## NAGK – N-acetylglucosamine kinase, Sus scrofa

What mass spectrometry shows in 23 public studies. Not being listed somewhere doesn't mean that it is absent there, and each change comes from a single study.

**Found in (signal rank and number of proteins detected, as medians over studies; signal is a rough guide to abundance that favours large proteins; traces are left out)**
  pituitary gland | #730 of 6400 (1 study)
  artery | #520 of 2100 (1 study)
  granulosa cells | #800 of 4300 (1 study)
  lung | #680 of 2800 (2 studies, 190 to 1200)
  lung lower lobe | #900 of 3200 (1 study)
  lung upper lobe | #870 of 2900 (1 study)
  airway leukocytes | #830 of 2400 (1 study)
  distal colon | #960 of 3200 (1 study)
  duodenum | #1000 of 3500 (1 study)
  heart left ventricle | #1100 of 3500 (1 study)
  lung | #1300 of 4200 (2 studies)
  pancreatic ductal organoids | #1800 of 8300 (1 study)
  left atrium | #1500 of 5200 (1 study)
  right atrium | #1500 of 5200 (1 study)
  ileum | #1200 of 3300 (1 study)
  longissimus dorsi muscle | #1500 of 5100 (1 study)
  stomach pylorus | #1200 of 3000 (1 study)
  liver | #1700 of 5600 (1 study)
  right ventricle | #1700 of 5000 (1 study)
  kidney | #1400 of 3300 (1 study)
  peripheral blood mononuclear cells | #1300 of 2800 (1 study)
  breast | #1200 of 2200 (1 study)
  pancreas | #2100 of 6500 (2 studies, 1200 to 3000)
  jejunum | #1600 of 3500 (1 study)
  left ventricle | #2000 of 5000 (1 study)
  IPEC-J2 cells | #1300 of 2000 (1 study)
  endometrium | #2300 of 5100 (1 study)
  skeletal muscle | #1900 of 3000 (1 study)
  proximal colon | #2300 of 3500 (1 study)
  caudate nucleus | #2900 of 5100 (1 study)
  cerebral cortex | #3200 of 4600 (1 study)

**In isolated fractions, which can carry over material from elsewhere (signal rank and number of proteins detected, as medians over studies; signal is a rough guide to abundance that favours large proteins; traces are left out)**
  seminal plasma, extracellular vesicles | #210 of 1700 (1 study)
  artery, decellularized extracellular matrix | #440 of 2400 (1 study)

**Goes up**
  skeletal muscle (tibialis cranialis) of 3.5-month-old pigs; Duchenne muscular dystrophy model (DMD exon 52 deletion) vs wild type: 1.9x (n=3)

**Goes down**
  longissimus dorsi muscle of large-body Lijiang pigs; 6 months vs 0 months old, large-body Lijiang pigs: 1.9x (n=3)